Title: DNAJC10 DnaJ homolog subfamily C member 10 in Homo sapiens (entries 1 to 269 of 809)

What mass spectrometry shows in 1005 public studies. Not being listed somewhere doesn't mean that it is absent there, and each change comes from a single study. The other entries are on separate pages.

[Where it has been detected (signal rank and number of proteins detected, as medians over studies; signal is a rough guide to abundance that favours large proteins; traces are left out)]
- interventricular septum	rank 150 of 5400 (1 study)
- HBLAK cells	rank 230 of 2400 (1 study)
- iPSC-derived cardioids	rank 480 of 4600 (1 study)
- NCI-H660 cells	rank 750 of 9500 (1 study)
- TT cells	rank 800 of 8100 (1 study)
- Calu-3 cells	rank 850 of 7400 (2 studies, 800 to 890)
- proximal tubular epithelial cells	rank 790 of 6400 (1 study)
- iPSC-derived endothelial cells	rank 860 of 6700 (1 study)
- SW1710 cells	rank 530 of 2500 (1 study)
- bile duct	rank 730 of 4600 (1 study)
- blood outgrowth endothelial cells	rank 990 of 8300 (1 study)
- valve interstitial cells	rank 980 of 7600 (1 study)
- WM239A cells	rank 960 of 7200 (1 study)
- SU.86.86 cells	rank 1000 of 7900 (1 study)
- RH36 cells	rank 800 of 4300 (1 study)
- NUGC-4 cells	rank 600 of 2300 (1 study)
- hepatic stellate cells	rank 1000 of 6400 (1 study)
- DKFZ-BT40 cells	rank 970 of 5600 (1 study)
- oocytes	rank 580 of 1900 (1 study)
- liver endothelial cells	rank 1200 of 8400 (1 study)
- VM-Cub-1 cells	rank 650 of 2400 (1 study)
- cardiac endothelial cells	rank 1200 of 8400 (1 study)
- bone marrow-derived mesenchymal stromal cells	rank 350 of 650 (1 study)
- pancreatic duct-like organoids	rank 990 of 5200 (2 studies, 760 to 1200)
- RD cells	rank 1200 of 7700 (2 studies, 810 to 1600)
- 1411H cells	rank 630 of 2100 (1 study)
- low-grade serous ovarian cancer cells	rank 800 of 3400 (1 study)
- kidney endothelial cells	rank 1300 of 8500 (1 study)
- N/TERT-1 keratinocytes	rank 1200 of 6900 (1 study)
- Tig120 fibroblasts	rank 840 of 3500 (1 study)
- fibroblasts (Homo sapiens with Human betaherpesvirus 5)	rank 1200 of 6900 (1 study)
- lung endothelial cells	rank 1300 of 8500 (1 study)
- blastocyst	rank 1100 of 5800 (1 study)
- MD55A3 cells	rank 1300 of 7700 (1 study)
- brain endothelial cells	rank 1400 of 8500 (1 study)
- pericytes	rank 1200 of 6500 (1 study)
- EA.hy926 cells	rank 1300 of 7900 (2 studies, 880 to 1800)
- HUVEC	rank 1200 of 6000 (7 studies, 760 to 1700)
- placenta barrier model	rank 1300 of 7000 (1 study)
- Calu-3 cells (Homo sapiens with Severe acute respiratory syndrome coronavirus 2)	rank 1300 of 7400 (4 studies, 880 to 1700)
- endothelial colony forming cells	rank 1400 of 8300 (1 study)
- internal thoracic artery endothelial cells	rank 840 of 3000 (1 study)
- SCaBER cells	rank 1100 of 5400 (1 study)
- retinal pigment epithelium	rank 1300 of 7100 (1 study)
- HFFF2 cells	rank 1300 of 6700 (1 study)
- endothelial cells	rank 1000 of 4300 (1 study)
- H4 cells	rank 1100 of 5100 (1 study)
- tumor	rank 1300 of 6200 (1 study)
- cancer cell lines	rank 1300 of 6900 (2 studies, 900 to 1800)
- renal proximal tubular epithelial cells	rank 1400 of 7500 (1 study)
- HepAD38 cells	rank 1100 of 4400 (1 study)
- myospheres	rank 820 of 2500 (1 study)
- HFFF2 cells (Homo sapiens with Human betaherpesvirus 5)	rank 1400 of 6800 (1 study)
- ovarian clear cell carcinoma cells	rank 1300 of 6100 (1 study)
- mesenchymal stem cells	rank 1200 of 4800 (4 studies, 1000 to 1400)
- brain microvascular endothelial cells	rank 1200 of 4900 (5 studies, 910 to 1900)
- aortic endothelial cells	rank 1300 of 6100 (2 studies, 1300 to 1400)
- kidney tubular epithelial cells	rank 1600 of 9200 (1 study)
- astrocytes (Homo sapiens with Severe acute respiratory syndrome coronavirus 2)	rank 1300 of 5600 (1 study)
- iPSC-derived neural cells	rank 1600 of 8300 (1 study)
- ERα-CALUX cells	rank 1200 of 4700 (1 study)
- DKFZ-BT66 cells	rank 1300 of 5700 (1 study)
- HSMM-C3 cells	rank 1100 of 4100 (1 study)
- renal proximal tubular epithelial cells (Homo sapiens with BK polyomavirus)	rank 1500 of 7500 (1 study)
- SNU-C5 cells (Homo sapiens with Escherichia coli)	rank 1700 of 9100 (1 study)
- iPS cells	rank 1000 of 3400 (5 studies, 800 to 1900)
- SK-MEL-28 cells	rank 1500 of 7000 (2 studies, 1200 to 1700)
- COR-L24 cells	rank 1600 of 8500 (1 study)
- liver sinusoidal endothelial cells	rank 1500 of 6800 (1 study)
- mesangial cells	rank 1500 of 6800 (1 study)
- astrocytes (Homo sapiens with Human immunodeficiency virus 1 with Severe acute respiratory syndrome coronavirus 2)	rank 1300 of 5600 (1 study)
- iPSC-derived astrocytes (Homo sapiens with JC polyomavirus)	rank 1500 of 7600 (1 study)
- differentiated neural progenitor cells	rank 1400 of 5900 (1 study)
- urothelial cells	rank 1500 of 7500 (1 study)
- exocrine pancreas	rank 1400 of 5800 (2 studies, 260 to 2400)
- embryoid bodies	rank 1500 of 7200 (1 study)
- cultured cancer cells	rank 1600 of 8300 (1 study)
- lentoid bodies	rank 1700 of 8700 (1 study)
- hESC-derived organoids	rank 1500 of 7200 (1 study)
- HFFF-TERT fibroblasts	rank 1500 of 6900 (2 studies, 1200 to 1800)
- LPS141 cells	rank 1500 of 6600 (1 study)
- fibroblasts (Homo sapiens with human cytomegalovirus)	rank 1500 of 6600 (1 study)
- HFFF-TERT fibroblasts (Homo sapiens with Human betaherpesvirus 5)	rank 1500 of 7000 (2 studies, 1400 to 1700)
- SNU-C5 cells	rank 1600 of 8000 (1 study)
- OE33 cells	rank 1300 of 5500 (1 study)
- iPSC-derived cardiac cells	rank 1500 of 6800 (1 study)
- urothelial cells (Homo sapiens with BK polyomavirus)	rank 1600 of 7500 (1 study)
- Huh7 cells (Homo sapiens with MERS coronavirus)	rank 1500 of 6900 (1 study)
- THP-1 macrophages (Homo sapiens with Vaccinia virus)	rank 1600 of 7200 (1 study)
- cervical squamous cell carcinoma cells	rank 1500 of 6300 (1 study)
- HFFF-TERT fibroblasts (Homo sapiens with Vaccinia virus)	rank 1500 of 6900 (2 studies, 1200 to 1900)
- cancer-associated fibroblasts	rank 1500 of 6700 (2 studies, 1000 to 2000)
- lymphoma cell lines	rank 1800 of 9100 (1 study)
- iPSC-derived dopaminergic neurons	rank 1800 of 8800 (1 study)
- Ishikawa cells	rank 1400 of 5400 (2 studies, 1300 to 1500)
- SK-N-SH cells (Homo sapiens with Severe acute respiratory syndrome coronavirus 2)	rank 1300 of 4600 (1 study)
- enteroids	rank 1500 of 6300 (1 study)
- iPSC-derived neuronal cells	rank 1700 of 7600 (1 study)
- H226 cells	rank 1100 of 3100 (1 study)
- NT2-D1 cells	rank 1400 of 4800 (1 study)
- SW1990 cells	rank 1700 of 7000 (1 study)
- RPMI-8226 cells	rank 1400 of 4900 (3 studies, 840 to 2400)
- chorionic villi	rank 780 of 1500 (1 study)
- pericytes (Homo sapiens with Severe acute respiratory syndrome coronavirus 2)	rank 1600 of 6500 (1 study)
- skin tumor	rank 1600 of 6500 (1 study)
- NALM-6 cells	rank 1800 of 8100 (1 study)
- temporal artery	rank 1300 of 4200 (1 study)
- OVCAR-8 cells	rank 1600 of 6300 (2 studies, 840 to 2400)
- Hs 578T cells	rank 1500 of 5600 (2 studies, 1100 to 2000)
- Ramos cells	rank 1500 of 5500 (4 studies, 1200 to 2400)
- 2-cell embryo	rank 1600 of 6100 (1 study)
- pericytes (Homo sapiens with Human immunodeficiency virus 1 with Severe acute respiratory syndrome coronavirus 2)	rank 1700 of 6500 (1 study)
- fibroblasts (Homo sapiens with Murine respirovirus)	rank 1800 of 7300 (1 study)
- esophagus	rank 1600 of 5800 (3 studies, 1100 to 3100)
- KGN cells	rank 1300 of 4100 (3 studies, 1200 to 2000)
- cholangiocytes	rank 1800 of 7500 (1 study)
- dermal lymphatic endothelial cells	rank 1400 of 4600 (1 study)
- limbal epithelial stem cells	rank 1300 of 4100 (1 study)
- glioblastoma cells	rank 1700 of 6800 (4 studies, 1100 to 3200)
- Ewing sarcoma xenograft tumors (Homo sapiens with Mus musculus)	rank 1600 of 5600 (1 study)
- pancreatic tumor epithelium	rank 1200 of 3200 (1 study)
- bone marrow mesenchymal progenitor cells	rank 1200 of 3500 (1 study)
- pancreatic neuroendocrine neoplasm	rank 1800 of 7000 (1 study)
- RC-K8 cells	rank 1900 of 7800 (1 study)
- synovial fibroblasts	rank 1600 of 6000 (1 study)
- bone marrow mesenchymal stromal cells	rank 1500 of 4800 (2 studies, 1400 to 1500)
- neural stem cells	rank 2000 of 8400 (2 studies, 1900 to 2100)
- fibroblasts	rank 1600 of 5700 (6 studies, 1400 to 2400)
- BT-20 cells	rank 1700 of 6000 (2 studies, 1600 to 1800)
- bone marrow plasma cells	rank 1500 of 4900 (2 studies, 1400 to 1600)
- MDA-MB-435 cells	rank 970 of 2000 (1 study)
- AML blasts	rank 1600 of 5800 (2 studies, 1400 to 1900)
- LM2 cells	rank 1900 of 7400 (1 study)
- foreskin fibroblasts	rank 1600 of 5100 (2 studies, 1300 to 1800)
- A549 cells (Homo sapiens with Simian adenovirus Y25 with Severe acute respiratory syndrome coronavirus 2)	rank 1700 of 6400 (1 study)
- meibomian gland carcinoma cells	rank 1300 of 3800 (1 study)
- bronchial epithelial cells (Homo sapiens with Severe acute respiratory syndrome-related coronavirus)	rank 1600 of 5400 (1 study)
- A549 cells (Homo sapiens with Human adenovirus C serotype 5)	rank 1600 of 5600 (1 study)
- exocrine pancreas parenchyma	rank 1100 of 2500 (1 study)
- embryonic stem cells	rank 1800 of 7100 (6 studies, 1500 to 3300)
- coronary artery endothelial cells	rank 1400 of 3900 (4 studies, 1100 to 2100)
- HFFF-TERT fibroblasts (Homo sapiens with human cytomegalovirus)	rank 1700 of 5800 (1 study)
- bronchial epithelial cells (Homo sapiens with Severe acute respiratory syndrome coronavirus 2)	rank 1600 of 5400 (1 study)
- iPSC-derived skeletal muscle cells	rank 750 of 1200 (1 study)
- MDA-MB-415 cells	rank 1400 of 4000 (1 study)
- PC-3 cells	rank 1800 of 6400 (9 studies, middle half 1600 to 2600)
- RPTEC/TERT1 cells	rank 1400 of 4000 (1 study)
- MRC-5 cells (Homo sapiens with Simian adenovirus Y25 with Severe acute respiratory syndrome coronavirus 2)	rank 1700 of 5900 (1 study)
- HPAC cells	rank 1800 of 6100 (1 study)
- tumor-associated macrophages	rank 1500 of 4700 (2 studies, 270 to 2800)
- Hep3B2.1-7 cells	rank 1800 of 6600 (1 study)
- HMC3 cells	rank 2000 of 8100 (2 studies, 1600 to 2400)
- HLE-B3 cells	rank 1500 of 4600 (1 study)
- JJN-3 cells	rank 2100 of 8400 (1 study)
- H1944 cells	rank 1200 of 2700 (1 study)
- myotubes	rank 1100 of 2500 (3 studies, 400 to 1100)
- colorectal cancer organoids	rank 1800 of 6200 (3 studies, 1300 to 2800)
- U1 cells (Homo sapiens with Human immunodeficiency virus 1)	rank 1800 of 6400 (1 study)
- TIG-3 cells	rank 1800 of 6700 (1 study)
- U2OS cells	rank 1600 of 5000 (19 studies, middle half 1300 to 1800)
- germinal vesicle oocytes	rank 1800 of 6000 (1 study)
- PSN1 cells	rank 2100 of 8900 (1 study)
- head and neck squamous cell carcinoma tumor	rank 2200 of 9200 (1 study)
- HT-29 cells	rank 2000 of 7500 (5 studies, 1800 to 2900)
- astrocytes	rank 1600 of 4800 (2 studies, 1200 to 2000)
- hTERT RPE-1 cells	rank 1900 of 7100 (3 studies, 1800 to 2100)
- RMG-1 cells	rank 1100 of 2500 (1 study)
- intestinal epithelial cell monolayers	rank 1700 of 5500 (1 study)
- MO3.13 cells	rank 1000 of 2000 (3 studies, 720 to 1700)
- Flp-In T-REx 293 cells	rank 2100 of 8300 (1 study)
- Huh7 cells	rank 2000 of 7400 (9 studies, middle half 1700 to 2700)
- low-grade serous ovarian carcinoma cell lines	rank 1700 of 5500 (1 study)
- SNU-387 cells	rank 1800 of 6300 (2 studies, 1500 to 2200)
- iris	rank 1200 of 2800 (1 study)
- CuFi-5 cells	rank 1400 of 3700 (1 study)
- MEL202 R625G-DEG cells	rank 2100 of 7900 (1 study)
- UPMM3 cells	rank 1300 of 3200 (1 study)
- ovarian tumor	rank 2000 of 7300 (3 studies, 1100 to 2400)
- iPSC-derived microglia	rank 1900 of 6700 (2 studies, 1400 to 2400)
- T-ALL cells	rank 2000 of 7500 (1 study)
- KM12L4a cells	rank 1800 of 5600 (1 study)
- HPAF-II cells	rank 1600 of 4900 (1 study)
- NB1 cells	rank 2100 of 8300 (2 studies, 1900 to 2300)
- iPSC-derived cardiomyocytes	rank 1800 of 6100 (6 studies, 940 to 2400)
- HFF-1 cells (Homo sapiens with Human betaherpesvirus 5)	rank 1700 of 5100 (1 study)
- N/TERT keratinocytes	rank 1600 of 4700 (1 study)
- SKOV3-IP1 cells	rank 1900 of 6300 (1 study)
- neural progenitor cells	rank 2000 of 7300 (3 studies, 1800 to 2800)
- MCF7 and T47D cells	rank 2000 of 7400 (1 study)
- umbilical vein endothelial cells	rank 1700 of 5400 (5 studies, 900 to 2400)
- UPMM2 cells	rank 1300 of 3000 (1 study)
- articular chondrocytes	rank 2000 of 7200 (1 study)
- iPSC-derived neurons	rank 2000 of 6900 (5 studies, 1300 to 3100)
- HK-2 cells (Homo sapiens with Severe acute respiratory syndrome coronavirus 2)	rank 1600 of 4300 (1 study)
- 293T cells	rank 2100 of 7600 (1 study)
- KYSE-270 cells	rank 2200 of 8300 (1 study)
- prostate cancer cells	rank 2200 of 8400 (2 studies, 1600 to 2800)
- 293T cells (Homo sapiens with Severe acute respiratory syndrome coronavirus 2)	rank 2100 of 7600 (1 study)
- Huh7 cells (Homo sapiens with Severe acute respiratory syndrome coronavirus 2)	rank 1900 of 5900 (2 studies, 1800 to 1900)
- bone marrow stromal stem cells	rank 1500 of 3700 (1 study)
- 3D bone model	rank 1400 of 3300 (1 study)
- B cells	rank 1700 of 4900 (2 studies, 1600 to 1800)
- HepG2 cells	rank 1900 of 5800 (21 studies, middle half 1500 to 2300)
- skin fibroblasts	rank 1600 of 4300 (8 studies, middle half 1400 to 2000)
- D283 Med cells	rank 2400 of 9600 (1 study)
- OVCAR-3 cells	rank 2300 of 8700 (2 studies, 2200 to 2300)
- HPNE cells	rank 1700 of 4900 (1 study)
- coronary artery smooth muscle cells	rank 1500 of 3600 (2 studies, 1400 to 1600)
- metastatic tumor	rank 1100 of 2100 (1 study)
- aortic smooth muscle cells	rank 1800 of 5300 (1 study)
- cardiac fibroblasts	rank 1400 of 3200 (2 studies, 1300 to 1500)
- bladder cancer cell lines	rank 1700 of 4900 (1 study)
- ReN-derived astrocytes	rank 1200 of 2300 (1 study)
- pleura	rank 1800 of 5500 (1 study)
- MRC-5 cells	rank 1700 of 4700 (2 studies)
- bone marrow mesenchymal stem cells	rank 1800 of 5500 (2 studies, 1100 to 2600)
- A549 cells (Homo sapiens with Influenza A virus)	rank 2100 of 7100 (4 studies, 1300 to 4700)
- colon organoids	rank 1800 of 5400 (2 studies, 1800 to 1900)
- U937 cells	rank 1800 of 5400 (6 studies, 920 to 3000)
- NCI-H1568 cells	rank 2100 of 7200 (1 study)
- peripheral blood AML blasts	rank 1900 of 5500 (1 study)
- patient-derived tumoroids	rank 2000 of 6600 (1 study)
- pancreatic cancer cells	rank 2000 of 6300 (3 studies, 460 to 2900)
- OV231 cells	rank 2100 of 7200 (1 study)
- SH-SY5Y cells	rank 2100 of 7100 (15 studies, middle half 1800 to 2500)
- THP-1 macrophages	rank 1800 of 4900 (7 studies, 1400 to 2800)
- midbrain organoids	rank 1700 of 4400 (2 studies)
- bronchial epithelial cells	rank 1700 of 4600 (2 studies, 1700 to 1800)
- craniopharyngioma	rank 1500 of 3600 (1 study)
- iPSC-derived astrocytes	rank 2100 of 6800 (4 studies, 1100 to 2700)
- BJ-5ta cells	rank 2000 of 6400 (1 study)
- SW1463 cells	rank 2400 of 8600 (1 study)
- SK-N-SH cells (Homo sapiens with West Nile virus)	rank 1400 of 3200 (1 study)
- LS180 cells	rank 2700 of 11000 (1 study)
- QBI-293 cells	rank 2100 of 7000 (1 study)
- olfactory neuroepithelial cells	rank 1400 of 2900 (1 study)
- thyroid	rank 1100 of 1900 (1 study)
- SK-N-SH cells	rank 1500 of 3300 (1 study)
- Panc 10.05 cells	rank 1900 of 5500 (1 study)
- transplanted colon organoids	rank 1800 of 4700 (1 study)
- occipital artery	rank 1700 of 4200 (1 study)
- U-87 MG cells	rank 2200 of 7400 (3 studies, 870 to 3000)
- synovial membrane	rank 2100 of 7000 (1 study)
- skeletal muscle	rank 1800 of 5100 (1 study)
- 1BR3-hTERT cells	rank 2200 of 7400 (1 study)
- KM12SM cells	rank 2100 of 6700 (1 study)
- pancreatic tumor	rank 2300 of 7600 (3 studies, 1700 to 2300)
- Flp-In 293 cells	rank 2300 of 7700 (1 study)
- BT40 cells	rank 1800 of 4600 (1 study)
- peripheral blood leukemia cells	rank 1900 of 5600 (3 studies, 1700 to 2600)
- intervertebral disc (Homo sapiens with Mycobacterium tuberculosis)	rank 960 of 1400 (1 study)
- prostate cancer organoids	rank 2200 of 7100 (1 study)
- intrahepatic cholangiocarcinoma cell lines	rank 1400 of 2700 (1 study)
- cortical organoids	rank 1800 of 4900 (4 studies, 1300 to 4100)
- induced pluripotent stem cells	rank 2200 of 7300 (18 studies, middle half 1800 to 2500)
- acute myeloid leukemia cells	rank 1700 of 4300 (1 study)
- Huh7 cells (Homo sapiens with SARS coronavirus)	rank 2100 of 6500 (1 study)
- BT-549 cells	rank 2000 of 5900 (4 studies, 1800 to 3300)
- Caki-1 cells	rank 1200 of 2200 (3 studies, 770 to 2300)
- A549 cells (Homo sapiens with Influenza B virus)	rank 1900 of 5300 (1 study)
- EGI-1 cells	rank 2000 of 5800 (1 study)
- gastric cancer cell lines	rank 2300 of 7500 (1 study)
- decidua	rank 1200 of 1900 (1 study)
- cardiac microtissue	rank 1500 of 3300 (1 study)
- melanoma	rank 2300 of 7300 (3 studies, 1600 to 3200)
- SK-OV-3 cells	rank 1900 of 4800 (3 studies, 1400 to 2500)
- SK-N-SH cells (Homo sapiens with Japanese encephalitis virus)	rank 1500 of 3200 (1 study)
- UPMD2 cells	rank 1500 of 3200 (1 study)
- HFF-1 cells	rank 1800 of 4700 (4 studies, 1700 to 2800)